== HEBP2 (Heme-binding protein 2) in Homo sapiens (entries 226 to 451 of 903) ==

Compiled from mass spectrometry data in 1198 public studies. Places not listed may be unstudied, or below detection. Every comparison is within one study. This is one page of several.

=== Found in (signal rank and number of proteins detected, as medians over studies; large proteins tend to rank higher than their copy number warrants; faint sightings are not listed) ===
bone marrow mesenchymal stromal cells: no. 1400 of 4800 (2 studies, 1200 to 1600)
HMy2.C1R cells: no. 1700 of 7700 (1 study)
LS180 cells: no. 2100 of 11000 (1 study)
breast tumor: no. 1200 of 3700 (6 studies, 680 to 2000)
epidermis: no. 950 of 2300 (3 studies, 340 to 1500)
pancreatic tumor: no. 1400 of 5100 (4 studies, 980 to 2300)
EOL-1 cells: no. 1500 of 5900 (1 study)
conventional CD4+ T cells: no. 1100 of 3000 (1 study)
CD8+ T cells: no. 980 of 2400 (2 studies, 820 to 1100)
T24 cells: no. 1500 of 5700 (3 studies, 150 to 2200)
SaOS-2 cells: no. 1500 of 5400 (2 studies, 990 to 2000)
OCI-AML2 cells: no. 1500 of 5200 (2 studies, 1400 to 1500)
jejunal enteroids: no. 1700 of 6700 (1 study)
lung tumor: no. 1500 of 5700 (4 studies, 1400 to 2400)
vertebra: no. 1600 of 5700 (1 study)
T cells: no. 1100 of 3000 (5 studies, 450 to 2200)
HGEK-16 gingival keratinocytes (Homo sapiens with Aggregatibacter aphrophilus with Aggregatibacter actinomycetemcomitans): no. 1200 of 3300 (1 study)
PeTa cells: no. 1300 of 3700 (1 study)
dorsolateral prefrontal cortex: no. 1100 of 2800 (1 study)
cancer-associated fibroblasts: no. 1700 of 6700 (2 studies, 1600 to 1800)
A431 cells: no. 1600 of 6200 (4 studies, 600 to 3900)
THP-1 cells: no. 1400 of 4600 (18 studies, middle half 920 to 1900)
H1688 cells: no. 970 of 2200 (1 study)
monocyte-derived mature dendritic cells (Homo sapiens with Human alphaherpesvirus 2): no. 1300 of 3900 (1 study)
monocyte-derived mature dendritic cells: no. 1300 of 3900 (1 study)
lymph node: no. 940 of 2000 (1 study)
low-density neutrophils: no. 1200 of 3200 (1 study)
THP-1 macrophages: no. 1500 of 4800 (8 studies, middle half 1100 to 1800)
LS1034 cells: no. 1900 of 7900 (1 study)
bone marrow plasma cells: no. 1500 of 4900 (2 studies, 990 to 2000)
NCI-H292 cells: no. 950 of 2000 (1 study)
cultured breast cell line: no. 1800 of 6900 (1 study)
K562 cells: no. 1700 of 6500 (20 studies, middle half 1500 to 2200)
adipose tissue mast cells: no. 1200 of 3000 (1 study)
MCF10A cells: no. 1400 of 4500 (10 studies, middle half 1100 to 1700)
RCC4 cells: no. 1700 of 6300 (1 study)
naive B cells: no. 1200 of 3300 (2 studies, 710 to 1800)
monocyte-derived mature dendritic cells (Homo sapiens with Human alphaherpesvirus 1): no. 1300 of 3900 (1 study)
HGEK-16 gingival keratinocytes: no. 1200 of 3100 (1 study)
bone marrow leukemic blasts: no. 1000 of 2200 (1 study)
HEK293T cells (Homo sapiens with Severe acute respiratory syndrome coronavirus 2): no. 1600 of 5200 (1 study)
retina: no. 1400 of 4100 (2 studies, 1300 to 1500)
CD4+ T cells: no. 1600 of 5300 (2 studies, 910 to 2300)
urine: no. 1000 of 2200 (5 studies, 760 to 1300)
cerebellum: no. 1300 of 3700 (4 studies, 850 to 1800)
rectal cancer: no. 1400 of 4000 (1 study)
monocytes (Homo sapiens with Zika virus): no. 1200 of 2800 (1 study)
pancreatic islets: no. 1500 of 4700 (3 studies, 610 to 2000)
induced regulatory T cells: no. 1300 of 3500 (1 study)
lung: no. 1300 of 3400 (9 studies, middle half 1200 to 1500)
outer annulus fibrosus: no. 860 of 1500 (1 study)
GP2d cells: no. 1700 of 6200 (1 study)
OVCAR-3 cells: no. 1700 of 6000 (2 studies, 1400 to 2000)
iPSC-derived podocytes: no. 1300 of 3400 (1 study)
PL-21 cells: no. 1700 of 5700 (1 study)
chronic lymphocytic leukemia cells: no. 1400 of 3800 (3 studies, 880 to 1400)
SKOV3-IP1 cells: no. 1800 of 6300 (1 study)
OVSAHO cells: no. 1600 of 5000 (1 study)
HUVEC-CS cells: no. 1700 of 5900 (1 study)
AGS cells: no. 1600 of 5300 (3 studies, 1400 to 1700)
Huh7 xenograft tumor (Homo sapiens with Mus musculus): no. 1500 of 4400 (1 study)
skeletal muscle myotubes: no. 1300 of 3400 (2 studies)
DKFZ-BT40 cells: no. 1700 of 5600 (1 study)
NCI-H660 cells: no. 2200 of 9500 (1 study)
colon cancer cells: no. 1800 of 6100 (1 study)
appendix: no. 1000 of 2000 (1 study)
hepatic progenitor cells: no. 1300 of 3400 (1 study)
HEK293T cells: no. 1600 of 5400 (42 studies, middle half 1100 to 2100)
Jurkat cells: no. 1800 of 6200 (17 studies, middle half 1200 to 2400)
H292 cells: no. 920 of 1700 (1 study)
QH cells: no. 1300 of 3500 (1 study)
OCI-AML3 cells: no. 1500 of 4300 (3 studies, 1100 to 2000)
LS174T cells: no. 1600 of 4700 (2 studies, 1100 to 2000)
cervical squamous cell carcinoma cells: no. 1800 of 6300 (1 study)
urothelial tumoroids: no. 1400 of 3800 (1 study)
oral squamous cell carcinoma: no. 1500 of 4600 (1 study)
adrenal gland: no. 1800 of 6300 (3 studies, 780 to 2300)
iPSC-derived neuronal cells: no. 2000 of 7600 (1 study)
BT-20 cells: no. 1800 of 6000 (2 studies, 960 to 2600)
iris: no. 1200 of 2800 (1 study)
WaGa cells (Homo sapiens with Merkel cell polyomavirus): no. 1500 of 4200 (1 study)
skin fibroblasts: no. 1500 of 4100 (9 studies, middle half 990 to 1600)
kidney: no. 1300 of 3200 (7 studies, 480 to 2200)
RPE1 cells: no. 1600 of 4600 (3 studies, 800 to 3100)
MCF7-TR cells: no. 830 of 1300 (1 study)
lentoid bodies: no. 2200 of 8700 (1 study)
paraganglioma: no. 1400 of 3500 (1 study)
iPSC-derived midbrain progenitor cells: no. 1900 of 6700 (1 study)
HCT-15 cells: no. 1800 of 5900 (2 studies, 410 to 3200)
cerebral organoids: no. 1800 of 5700 (8 studies, middle half 1400 to 2100)
ovarian clear cell carcinoma cells: no. 1800 of 6100 (1 study)
cultured adipocytes: no. 1800 of 6000 (1 study)
NCI-H1568 cells: no. 2000 of 7200 (1 study)
mural thrombus: no. 980 of 1700 (1 study)
MOLM-13 cells: no. 2100 of 7600 (2 studies, 1700 to 2400)
HEK293 cells: no. 1800 of 5900 (48 studies, middle half 1400 to 2100)
MCF-7 cells: no. 1600 of 4600 (28 studies, middle half 1200 to 2200)
testis: no. 1800 of 5700 (1 study)
Mono-Mac-6 cells: no. 1800 of 6000 (1 study)
pancreatic stellate cells: no. 1200 of 2600 (2 studies, 660 to 1800)
Calu-3 cells (Homo sapiens with Severe acute respiratory syndrome coronavirus 2): no. 2100 of 7400 (4 studies, 1900 to 2600)
MRC-5 cells: no. 1600 of 4700 (2 studies, 1500 to 1800)
colorectal adenoma: no. 1700 of 5200 (2 studies, 1600 to 1800)
pancreatic duct-like organoids: no. 1700 of 5200 (2 studies, 1200 to 2300)
aortic smooth muscle cells: no. 1800 of 5300 (1 study)
MRC-5 cells (Homo sapiens with Simian adenovirus Y25 with Severe acute respiratory syndrome coronavirus 2): no. 1900 of 5900 (1 study)
PANC-1 and stellate cell co-culture: no. 1100 of 2200 (1 study)
occipital cortex: no. 1500 of 3800 (1 study)
mammary epithelial and breast cancer cell lines: no. 1600 of 4300 (1 study)
A-498 cells: no. 2100 of 7400 (1 study)
intrahepatic cholangiocarcinoma cell lines: no. 1300 of 2700 (1 study)
trophoblast stem cells: no. 1800 of 5200 (2 studies, 1600 to 1900)
decidua: no. 1100 of 1900 (1 study)
DKFZ-BT66 cells: no. 1900 of 5700 (1 study)
THP-1 macrophages (Homo sapiens with Vaccinia virus): no. 2100 of 7200 (1 study)
MM6 cells: no. 1900 of 5900 (1 study)
alveoli: no. 920 of 1400 (1 study)
DLD-1 cells: no. 1700 of 4600 (5 studies, 1500 to 2600)
limbal epithelial stem cells: no. 1600 of 4100 (1 study)
bone marrow stromal stem cells: no. 1500 of 3700 (1 study)
HFF-1 cells (Homo sapiens with Monkeypox virus): no. 1400 of 3000 (1 study)
cortical organoids: no. 1700 of 4900 (4 studies, 1400 to 2400)
trophectoderm stem cells: no. 1400 of 3000 (1 study)
thymus: no. 1400 of 3100 (1 study)
HepG2 cells: no. 1900 of 6200 (19 studies, middle half 1700 to 2200)
skull: no. 1600 of 4200 (2 studies, 1500 to 1700)
neuroblastoma cells: no. 990 of 1600 (1 study)
dermal microvascular endothelial cells: no. 2000 of 6700 (2 studies, 1700 to 2400)
pancreatic neuroendocrine neoplasm: no. 2100 of 7000 (1 study)
patient-derived tumoroids: no. 2000 of 6600 (1 study)
carotid atherosclerotic plaque: no. 1400 of 3000 (2 studies, 780 to 2000)
substantia nigra: no. 1700 of 4800 (3 studies, 940 to 3100)
NCI-H2030 cells: no. 2000 of 6500 (2 studies, 1600 to 2400)
T-REx-293 cells: no. 2100 of 7100 (2 studies, 1800 to 2500)
RERF-LC-KJ cells: no. 1400 of 3300 (1 study)
hTERT RPE-1 cells: no. 2100 of 7100 (3 studies, 1800 to 2800)
T47D cells: no. 1700 of 4300 (8 studies, middle half 1000 to 2000)
CD8+ T cell clones: no. 1400 of 2800 (1 study)
activated CD4+ T cells: no. 1500 of 3400 (1 study)
SW620 cells: no. 2100 of 6700 (4 studies, 1400 to 4400)
mature monocyte-derived dendritic cells: no. 1600 of 3800 (1 study)
VL-17A cells: no. 2000 of 6100 (1 study)
U2OS cells: no. 1900 of 5400 (17 studies, middle half 1300 to 2400)
hESC-derived organoids: no. 2200 of 7200 (1 study)
bronchial epithelial cells (Homo sapiens with Severe acute respiratory syndrome-related coronavirus): no. 1900 of 5400 (1 study)
BJ-5ta cells: no. 2100 of 6400 (1 study)
IGROV1 cells: no. 1800 of 5200 (1 study)
kidney organoids: no. 1500 of 3500 (1 study)
Capan-2 cells: no. 1500 of 3600 (2 studies, 1300 to 1800)
peripheral blood leukocytes: no. 1600 of 4100 (1 study)
intestinal epithelial cell monolayers: no. 1900 of 5500 (1 study)
SW48 cells: no. 1500 of 3400 (1 study)
meningioma: no. 1000 of 1600 (2 studies, 720 to 1400)
hepatocyte-like cells: no. 1500 of 3300 (1 study)
HepAD38 cells: no. 1700 of 4400 (1 study)
olfactory neuroepithelial cells: no. 1400 of 2900 (1 study)
monocyte-derived macrophages: no. 2000 of 5700 (7 studies, 980 to 2600)
U937 cells: no. 1900 of 5400 (6 studies, 1500 to 2900)
Caco-2 cells: no. 1900 of 5200 (5 studies, 1200 to 2300)
AML blasts: no. 2000 of 5800 (2 studies, 1500 to 2400)
pancreas: no. 1800 of 4500 (5 studies, 1500 to 2200)
SiHa cells: no. 1000 of 1400 (1 study)
NB4 cells: no. 1800 of 4900 (2 studies, 1600 to 2100)
HBEC3-KT cells: no. 1800 of 4600 (1 study)
TT cells: no. 2400 of 8100 (1 study)
induced neurons: no. 2200 of 7000 (4 studies, 1100 to 3400)
SW1990 cells: no. 2200 of 7000 (1 study)
pancreatic β-like cell spheroids: no. 1300 of 2400 (1 study)
BJ fibroblasts: no. 1300 of 2500 (1 study)
skin-derived mast cells: no. 1700 of 4100 (1 study)
mesenchymal stem cells: no. 2100 of 6300 (3 studies, 1300 to 4300)
bronchial epithelial cells (Homo sapiens with Severe acute respiratory syndrome coronavirus 2): no. 1900 of 5400 (1 study)
MDA-MB-468 cells: no. 2000 of 5600 (5 studies, 1400 to 2200)
gastric cancer cell lines: no. 2300 of 7500 (1 study)
occipital artery: no. 1700 of 4200 (1 study)
RC-K8 cells: no. 2400 of 7800 (1 study)
olfactory bulb: no. 1500 of 3000 (2 studies, 810 to 2100)
endothelial cells: no. 1800 of 4300 (1 study)
tumor pericytes: no. 2000 of 5600 (1 study)
nasal mucosa: no. 1700 of 4000 (1 study)
metastatic pancreatic ductal adenocarcinoma tumor: no. 2300 of 7000 (1 study)
U251 cells: no. 2000 of 5400 (3 studies, 1600 to 2000)
enteroids: no. 2200 of 6300 (1 study)
cytotrophoblast progenitor cells: no. 1500 of 2900 (1 study)
type 2 skeletal muscle fibers: no. 1200 of 1900 (1 study)
iPSC-derived astrocytes: no. 2300 of 6900 (2 studies, 2100 to 2400)
LP-1 cells: no. 2500 of 8100 (1 study)
JSQ-3 cells: no. 1600 of 3300 (1 study)
iPSC-derived microglia: no. 1900 of 4800 (2 studies, 1800 to 2000)
THP-1 cells (Homo sapiens with Semliki Forest virus): no. 1900 of 4900 (1 study)
frontal cortex: no. 1700 of 3900 (4 studies, 1100 to 3300)
left atrial appendage: no. 1300 of 2200 (1 study)
SCC61 cells: no. 1600 of 3300 (1 study)
H441 cells: no. 2400 of 7700 (2 studies, 2200 to 2700)
KGN cells: no. 1800 of 4100 (3 studies, 1200 to 2100)
umbilical cord blood: no. 1300 of 2200 (1 study)
meibomian gland carcinoma cells: no. 1700 of 3800 (1 study)
HaCaT cells: no. 2100 of 5800 (5 studies, 1300 to 3200)
valve interstitial cells: no. 2400 of 7600 (1 study)
OCI-AML5 cells: no. 2200 of 5900 (1 study)
high-grade glioma: no. 1600 of 3500 (2 studies, 1600 to 1700)
dentate gyrus: no. 2000 of 4900 (1 study)
HFFF2 cells: no. 2300 of 6700 (1 study)
UM-UC-3 cells: no. 2000 of 5200 (1 study)
OE33 cells: no. 1900 of 4600 (2 studies, 1300 to 2600)
N/TERT keratinocytes: no. 1900 of 4700 (1 study)
tumor: no. 2200 of 6200 (1 study)
BxPC-3 cells: no. 1400 of 2400 (1 study)
iPSC-derived astrocytes (Homo sapiens with JC polyomavirus): no. 2500 of 7600 (1 study)
brain: no. 1900 of 4300 (4 studies, 1300 to 2800)
SKM-1 cells: no. 2200 of 6000 (1 study)
BT-549 cells: no. 2200 of 5900 (4 studies, 1300 to 2900)
prefrontal cortex: no. 2000 of 5100 (2 studies, 930 to 3100)
iPSC-derived cardiomyocytes: no. 2200 of 6100 (6 studies, 1200 to 3300)
DAOY cells: no. 2200 of 5900 (2 studies, 1900 to 2500)
kidney cortex: no. 2000 of 4600 (2 studies, 1800 to 2100)
tonsil: no. 1700 of 3600 (2 studies, 590 to 2800)
skin tumor: no. 2300 of 6500 (1 study)
SNU-C5 cells (Homo sapiens with Escherichia coli): no. 2700 of 9100 (1 study)
iPS cells: no. 2400 of 7100 (2 studies, 2200 to 2700)
PSN1 cells: no. 2700 of 8900 (1 study)
B cells: no. 1900 of 4400 (2 studies, 850 to 3000)
HFF-1 cells: no. 2000 of 4700 (4 studies, 1300 to 2300)
A549 cells (Homo sapiens with Severe acute respiratory syndrome coronavirus 2): no. 1900 of 4500 (3 studies, 1800 to 2700)
embryonic stem cells: no. 2600 of 8100 (4 studies, 1400 to 3000)
CD34+ bone marrow cells: no. 1900 of 4100 (1 study)